Transient receptor potential cation channel subfamily M member 2 (Trpm2) in Rattus norvegicus

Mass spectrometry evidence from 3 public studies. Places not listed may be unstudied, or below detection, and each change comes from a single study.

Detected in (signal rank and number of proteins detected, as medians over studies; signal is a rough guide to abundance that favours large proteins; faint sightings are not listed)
- spinal cord — no. 4300 of 7100 (1 study)

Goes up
- hippocampus of young (1.5-month-old) male rats | NHE6 knockout vs wild type | 1.6x (n=7)

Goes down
- rat INS-1E insulinoma cells | thapsigargin 200 nM (16 h) vs untreated | 1.4x (n=2)
- rat INS-1E insulinoma cells | thapsigargin 200 nM (24 h) vs untreated | 1.4x (n=2)